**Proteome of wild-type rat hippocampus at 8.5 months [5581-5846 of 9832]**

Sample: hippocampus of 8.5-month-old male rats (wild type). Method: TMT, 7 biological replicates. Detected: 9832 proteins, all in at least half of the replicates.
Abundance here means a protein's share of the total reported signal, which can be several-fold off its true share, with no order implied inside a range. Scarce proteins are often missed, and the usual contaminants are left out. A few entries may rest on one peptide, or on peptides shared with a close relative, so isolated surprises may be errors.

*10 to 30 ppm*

| Gene | Name |
| --- | --- |
| Abcg3l1 |  |
| Abcg4 | ATP-binding cassette subfamily G member 4 |
| Actbl2 | Actin, beta-like 2 |
| Adamts4 | A disintegrin and metalloproteinase with thrombospondin motifs 4 |
| Adck5 | AarF domain containing kinase 5 |
| Amfr | E3 ubiquitin-protein ligase AMFR |
| Ankle2 |  |
| Ap1s2 |  |
| Ap4b1 | AP complex subunit beta |
| Apoc1 | Apolipoprotein C-I |
| Aqr |  |
| Arel1 | Apoptosis-resistant E3 ubiquitin protein ligase 1 |
| Arhgap33 | Rho GTPase-activating protein 33 |
| Arl2bp | ADP-ribosylation factor-like protein 2-binding protein |
| Armcx2 | Armadillo repeat containing, X-linked 2 |
| Arrb2 | Beta-arrestin-2 |
| Ascc1 | Activating signal cointegrator 1 complex subunit 1 |
| Atg12 | Ubiquitin-like protein ATG12 |
| Atp6v0a2 | V-type proton ATPase subunit a |
| Atp9b | Probable phospholipid-transporting ATPase IIB |
| Atxn3 | Ataxin-3 |
| Bad | Bcl2-associated agonist of cell death |
| Bcar3 | Breast cancer anti-estrogen resistance protein 3 homolog |
| Bmp2k | BMP-2 inducible kinase |
| Bnip3l |  |
| Borcs8 | BLOC-1 related complex subunit 8 |
| C13h1orf53 | Similar to novel protein |
| C1qc | Complement C1q subcomponent subunit C |
| C3h9orf78 | Similar to human chromosome 9 open reading frame 78 |
| C4bpa | C4b-binding protein alpha chain |
| C5h1orf50 | Similar to human chromosome 1 open reading frame 50 |
| Cacul1 | CDK2-associated and cullin domain-containing protein 1 |
| Cc2d2a | Coiled-coil and C2 domain containing 2A |
| Ccdc60 | Coiled-coil domain containing 60 |
| Ccnyl1 | Cyclin Y-like 1 |
| Cdc27 | Cell division cycle protein 27 homolog |
| Cdc42ep2 | Cdc42 effector protein 2 |
| Cdk4 | Cyclin-dependent kinase 4 |
| Cdk9 | Cyclin-dependent kinase 9 |
| Celf6 | CUGBP, Elav-like family member 6 |
| Cenpo | Centromere protein O |
| Cers2 | Ceramide synthase 2 |
| Cgref1 | Cell growth regulator with EF hand domain protein 1 |
| Cmc1 | C-x(9)-C motif containing 1 |
| Cnih2 | Protein cornichon homolog 2 |
| Cnot7 |  |
| Col6a1 | Collagen alpha-1(VI) chain |
| Coq2 | 4-hydroxybenzoate polyprenyltransferase, mitochondrial |
| Coro6 | Coronin-6 |
| Ctnna3 | Catenin alpha 3 |
| Ddx41 |  |
| Ddx50 | RNA helicase |
| Dhx32 | Putative pre-mRNA-splicing factor ATP-dependent RNA helicase DHX32 |
| Dnaaf9 | Dynein axonemal assembly factor 9 |
| Dnah17 | Dynein axonemal heavy chain 17 |
| Dtd2 |  |
| Eef1akmt1 | EEF1A lysine methyltransferase 1 |
| Efnb2 |  |
| Ei24 | Etoposide-induced protein 2.4 homolog |
| Eif2d | Eukaryotic translation initiation factor 2D |
| Enc1 | Ectodermal-neural cortex 1 |
| Esco1 | Esco1 protein |
| Exosc2 | Exosome complex component RRP4 |
| Exosc8 | Exosome complex component RRP43 |
| Fam241b |  |
| Fam50a | Family with sequence similarity 50, member A |
| Fbxo42 |  |
| Foxk1 | Forkhead box protein K1 |
| Frg1 | Protein FRG1 |
| Gabrg1 | Gamma-aminobutyric acid receptor subunit gamma-1 |
| Galt | Galactose-1-phosphate uridylyltransferase |
| Glcci1 | RCG28190, isoform CRA_a |
| Gpatch8 | G patch domain containing 8 |
| Gramd4 | GRAM domain containing 4 |
| Gstm4 | Glutathione S-transferase Mu 4 |
| Gtf2b | Transcription initiation factor IIB |
| Gtpbp4 | Nucleolar GTP-binding protein 1 |
| Gulp1 | PTB domain-containing engulfment adapter protein 1 |
| Hcn3 | Potassium/sodium hyperpolarization-activated cyclic nucleotide-gated channel 3 |
| Hexd | Hexosaminidase D |
| Hspbap1 | HSPB1-associated protein 1 |
| Icam1 | Intercellular adhesion molecule 1 |
| Ift74 | Intraflagellar transport 74 |
| Igfbp5 | Insulin-like growth factor-binding protein 5 |
| Igfbp7 | Insulin-like growth factor binding protein 7 |
| Irf2bp1 | Interferon regulatory factor 2 binding protein 1 |
| Iws1 | Interacts with SUPT6H, CTD assembly factor 1 |
| Jak2 | Tyrosine-protein kinase JAK2 |
| Jpt2 | Jupiter microtubule associated homolog 2 |
| Kcna3 | Potassium voltage-gated channel subfamily A member 3 |
| Kcnj16 | Inward rectifier potassium channel 16 |
| Khdrbs2 | KH domain-containing, RNA-binding, signal transduction-associated protein 2 |
| Kiaa0319l | KIAA0319 like |
| Kif22 | Kinesin-like protein KIF22 |
| Klhl31 | Kelch-like protein 31 |
| Klhl36 | Kelch-like protein 36 |
| Litaf | Lipopolysaccharide-induced tumor necrosis factor-alpha factor homolog |
| Lpp | Lipoma-preferred partner homolog |
| Lrfn2 | Leucine rich repeat and fibronectin type III domain containing 2 |
| Lrp4 | Low-density lipoprotein receptor-related protein 4 |
| Lsm3 | U6 snRNA-associated Sm-like protein LSm3 |
| Lurap1 | Leucine rich adaptor protein 1 |
| Lyplal1 | palmitoyl-protein hydrolase |
| Lyrm1 | LYR motif-containing protein 1 |
| Mad2l1 | Mitotic spindle assembly checkpoint protein MAD2A |
| Man1b1 | Endoplasmic reticulum mannosyl-oligosaccharide 1,2-alpha-mannosidase |
| Man2b1 | Alpha-mannosidase |
| Map4k2 | Mitogen-activated protein kinase kinase kinase kinase |
| Mapk8ip2 | C-Jun-amino-terminal kinase-interacting protein 2 |
| Mcmbp | Mini-chromosome maintenance complex-binding protein |
| Med23 | Mediator of RNA polymerase II transcription subunit 23 |
| Mef2a |  |
| Megf8 | Multiple epidermal growth factor-like domains protein 8 |
| Mettl16 | U6 small nuclear RNA (adenine-(43)-N(6))-methyltransferase |
| Mindy1 | Ubiquitin carboxyl-terminal hydrolase MINDY-1 |
| Mmab | Metabolism of cobalamin associated B |
| Mmrn2 | Multimerin-2 |
| Mok | MOK protein kinase |
| Mon1b |  |
| Mpp7 | MAGUK p55 subfamily member 7 |
| Mroh1 | Maestro heat-like repeat family member 1 |
| Mrpl13 | Mitochondrial ribosomal protein L13 |
| Mrpl40 | Large ribosomal subunit protein mL40 |
| Mrpl50 |  |
| Mrpl57 |  |
| Mrps11 | Mitochondrial ribosomal protein S11 |
| Mrps17 |  |
| Mrps2 | Mitochondrial ribosomal protein S2 |
| Mt-nd3 | NADH-ubiquinone oxidoreductase chain 3 |
| Mtfmt | Methionyl-tRNA formyltransferase, mitochondrial |
| Mthfs |  |
| Mybpc2 | Myosin binding protein C2 |
| Myl9 | Myosin light chain 9 |
| N4bp1 | NEDD4-binding protein 1 |
| Naa38 |  |
| Ncoa2 | Nuclear receptor coactivator |
| Ncor1 | Nuclear receptor co-repressor 1 |
| Nek6 | Serine/threonine-protein kinase Nek6 |
| Nif3l1 | NIF3-like protein 1 |
| Nipal3 | NIPA-like domain containing 3 |
| Nlrp12 | NACHT, LRR and PYD domains-containing protein 12 |
| Npc2 | NPC intracellular cholesterol transporter 2 |
| Nrip2 |  |
| Nrsn1 | Neurensin 1 |
| Nudt1 | Oxidized purine nucleoside triphosphate hydrolase |
| Nudt16l1 | Tudor-interacting repair regulator protein |
| Pag1 |  |
| Paip2 | Polyadenylate-binding protein-interacting protein 2 |
| Pax7 | Paired box 7 |
| Paxx | PAXX, non-homologous end joining factor |
| Pbrm1 | Polybromo 1 |
| Pcnx3 | Pecanex-like protein |
| Pgghg | Protein-glucosylgalactosylhydroxylysine glucosidase |
| Phactr4 | Phosphatase and actin regulator 4 |
| Phf14 | PHD finger protein 14 |
| Phykpl | Agxt2l2 protein |
| Pih1d1 | PIH1 domain-containing protein 1 |
| Pla2g15 | Lysosomal phospholipase A and acyltransferase |
| Pld4 | Phospholipase D family, member 4 |
| Plek | Pleckstrin |
| Plek2 | Pleckstrin-2 |
| Plekhm2 | Pleckstrin homology domain-containing family M member 2 |
| Plppr5 |  |
| Plxna3 | Plexin-A3 |
| Pmvk | Phosphomevalonate kinase |
| Polr1c |  |
| Polr2g | DNA-directed RNA polymerase II subunit RPB7 |
| Polr3a | DNA-directed RNA polymerase subunit |
| Polrmt | DNA-directed RNA polymerase |
| Ppfibp1 | PPFIA binding protein 1 |
| Ppp1r8 |  |
| Ppp4r1 | Protein phosphatase 4, regulatory subunit 1 |
| Pqbp1 | Polyglutamine-binding protein 1 |
| Prkcq | Protein kinase C theta type |
| Prmt9 | Protein arginine N-methyltransferase 9 |
| Prr7 | Proline-rich protein 7 |
| Psmb10 | Proteasome subunit beta type-10 |
| Ptk7 |  |
| Ptprk | Receptor-type tyrosine-protein phosphatase kappa |
| Pum1 | Pumilio homolog 1 |
| Pygl | Glycogen phosphorylase, liver form |
| R3hdm2 | R3H domain containing 2 |
| Ranbp2 | E3 SUMO-protein ligase RanBP2 |
| Rap1gds1 | Rap1 GTPase-GDP dissociation stimulator 1 |
| Rbbp6 | RB binding protein 6, ubiquitin ligase |
| Rbfa | Ribosome binding factor A |
| Rbpj | Recombination signal binding protein for immunoglobulin kappa J region |
| Reep3 | Receptor expression-enhancing protein |
| RGD1308601 |  |
| Rgs20 | Regulator of G-protein signaling 20 |
| Rgs3 | Regulator of G-protein signaling 3 |
| Riok3 | Serine/threonine-protein kinase RIO3 |
| Rmdn2 | Regulator of microtubule dynamics protein 2 |
| Rnaset2 | Ribonuclease T2 |
| Rnf112 | RING finger protein 112 |
| Rnf170 |  |
| Romo1 | Reactive oxygen species modulator 1 |
| Rps6ka4 | Ribosomal protein S6 kinase |
| RSA |  |
| Rsf1 | Remodeling and spacing factor 1 |
| Scaf1 | Splicing factor, arginine/serine-rich 19 |
| Selenos | Selenoprotein S |
| Septin10 | Septin |
| Sh2d3c | SH2 domain containing 3C |
| Sh3bp5 | SH3 domain-binding protein 5 |
| Slc12a4 | Solute carrier family 12 member 4 |
| Slc17a6 | Solute carrier family 17 member 6 |
| Slc25a44 | Solute carrier family 25, member 44 |
| Slc33a1 | Acetyl-coenzyme A transporter 1 |
| Slc35f6 | Solute carrier family 35 member F6 |
| Slc4a1ap | Solute carrier family 4 member 1 adaptor protein |
| Slc9a4 | Sodium/hydrogen exchanger 4 |
| Smad5 | Mothers against decapentaplegic homolog 5 |
| Smarcad1 | SWI/SNF-related matrix-associated actin-dependent regulator of chromatin subfamily A containing DEAD/H box 1 |
| Smg9 | Nonsense-mediated mRNA decay factor SMG9 |
| Smn1 | Survival motor neuron protein |
| Smndc1 | Survival of motor neuron-related-splicing factor 30 |
| Snrpd1 |  |
| Snx13 | Sorting nexin 13 |
| Snx14 | Sorting nexin-14 |
| Ssh3 | protein-serine/threonine phosphatase |
| Stard5 | StAR-related lipid transfer protein 5 |
| Stk10 | non-specific serine/threonine protein kinase |
| Syt13 | Synaptotagmin-13 |
| Sytl2 | Synaptotagmin-like protein 2 |
| Tap2 | Antigen peptide transporter 2 |
| Tbc1d8 | TBC1 domain family, member 8 |
| Tbr1 | T-box brain transcription factor 1 |
| Tcaf1 | TRPM8 channel-associated factor 1 |
| Tdrd3 | Tudor domain-containing protein 3 |
| Tdrp | Testis development-related protein |
| Tepsin | AP-4 complex accessory subunit Tepsin |
| Th | Tyrosine 3-monooxygenase |
| Tmem126a | Transmembrane protein 126A |
| Tmem186 | Transmembrane protein 186 |
| Tmem222 | Tmem222 protein |
| Tmem223 | Transmembrane protein 223 |
| Tmem51 | Transmembrane protein 51 |
| Tmtc3 | dolichyl-phosphate-mannose--protein mannosyltransferase |
| Tmub1 | Transmembrane and ubiquitin-like domain-containing protein 1 |
| Tox4 |  |
| Trappc11 | Trafficking protein particle complex subunit 11 |
| Trim25 | E3 ubiquitin/ISG15 ligase TRIM25 |
| Trmt112 | Multifunctional methyltransferase subunit TRM112-like protein |
| Trpc4 | Short transient receptor potential channel 4 |
| Ttc28 | Tetratricopeptide repeat domain 28 |
| Ttc4 | Tetratricopeptide repeat domain 4 |
| Tubgcp4 | Gamma-tubulin complex component |
| Tusc2 | Tumor suppressor 2, mitochondrial calcium regulator |
| Txnrd2 | Thioredoxin reductase 2, mitochondrial |
| Unc13b | Unc-13 homolog B |
| Unc5b | Netrin receptor UNC5 |
| Usp22 | Ubiquitin carboxyl-terminal hydrolase |
| Vps9d1 | RGD1565149 protein |
| Vwa1 | von Willebrand factor A domain-containing protein 1 |
| Vwa5al1 | von Willebrand factor A domain-containing protein 5A |
| Vwf | von Willebrand factor |
| Wapl | Wings apart-like protein homolog |
| Wdr17 | WD repeat domain 17 |
| Wtap | Pre-mRNA-splicing regulator WTAP |
| Xpo4 | Exportin-4 |
| Xrcc1 | DNA repair protein XRCC1 |
| Yrdc | Threonylcarbamoyl-AMP synthase |
| Zfyve21 | Zinc finger FYVE-type containing 21 |
| Zmym4 | Zinc finger MYM-type containing 4 |
| Znf148 | Zinc finger protein 148 |